Title: GLB1 – Nitrogen regulatory protein P-II homolog, Arabidopsis thaliana

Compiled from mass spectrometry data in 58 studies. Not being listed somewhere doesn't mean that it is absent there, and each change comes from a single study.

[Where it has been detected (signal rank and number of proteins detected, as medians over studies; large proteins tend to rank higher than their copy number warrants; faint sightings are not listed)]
• dry seed | #150 of 2800 (1 study)
• seed | #100 of 1400 (3 studies, 85 to 190)
• rosette | #550 of 3100 (4 studies, 480 to 1300)
• cell suspension culture | #830 of 4800 (1 study)
• whole plant | #870 of 4600 (5 studies, 520 to 1600)
• seedling | #880 of 3900 (20 studies, middle half 670 to 1100)
• cultured cells | #990 of 3500 (3 studies, 570 to 1400)
• shoot | #1100 of 4400 (5 studies, 450 to 1900)
• leaf | #880 of 2600 (11 studies, middle half 680 to 1100)
• root | #1500 of 5700 (6 studies, 770 to 2100)
• seedling (Arabidopsis thaliana with Actinacidiphila bryophytorum) | #1000 of 2400 (1 study)
• seedling (Arabidopsis thaliana with Actinacidiphila cocklensis) | #1100 of 2400 (1 study)
• mature pollen | #1700 of 3700 (1 study)

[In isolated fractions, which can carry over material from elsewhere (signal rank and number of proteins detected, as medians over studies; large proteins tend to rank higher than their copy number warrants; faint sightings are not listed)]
• seed, monosomes | #65 of 6300 (1 study)
• germinating seed, heat-stable proteome | #21 of 490 (1 study)
• seed, heat-stable proteome | #27 of 250 (1 study)
• seedling, heat-stable proteome | #54 of 650 (1 study)
• seed, polysomes | #170 of 5300 (1 study)
• leaf apoplast, apoplastic fluid | #380 of 1800 (1 study)
• leaf apoplast, apoplastic fluid (Arabidopsis thaliana with Albugo laibachii) | #510 of 2000 (1 study)
• leaf apoplast, apoplastic fluid (Arabidopsis thaliana with Albugo candida) | #610 of 2000 (1 study)

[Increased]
• seeds of Arabidopsis thaliana accession Cvi-0 vs seeds of Arabidopsis thaliana accession Col-0; Cvi-0 vs Col-0, imbibed seeds, monosomal fraction: 2.8-fold (n=3)
• seeds of Arabidopsis thaliana accession Cvi-0 vs seeds of Arabidopsis thaliana accession Col-0; Cvi-0 vs Col-0, imbibed seeds, polysomal fraction: 2.1-fold (n=3)

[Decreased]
• Arabidopsis thaliana suspension cell cultures; phosphite vs phosphate-starved: 1.6-fold (n=4)
• rosette leaves of hydroponically grown Arabidopsis thaliana Col-0 plants; simultaneous copper and iron deficiency vs control: 1.7-fold (n=4)
• seedlings of Arabidopsis thaliana Col-0; gun1-101 clpc1 double mutant (20 days) vs wild type (11 days): 1.8-fold (n=3)
• whole seedlings of Arabidopsis thaliana Col-0 grown 3 days in the dark; 24 h white light vs 0 h (etiolated): 1.6-fold (n=3)
• whole seedlings of Arabidopsis thaliana Col-0 grown 3 days in the dark; 48 h white light vs 0 h (etiolated): 1.9-fold (n=3)
• 6-day-old Arabidopsis thaliana Col-0 seedlings; lincomycin vs untreated, in Col-0: 2.6-fold (n=3)

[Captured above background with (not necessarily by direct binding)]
• streptavidin pull-downs from 7-day-old Arabidopsis thaliana seedlings expressing TurboID-Venus-ROP6 vs streptavidin pull-downs from 7-day-old Arabidopsis thaliana seedlings expressing TurboID-YFP; TurboID-ROP6 pull-down vs TurboID-YFP alone, both IAA-treated: 4.7-fold (n=3)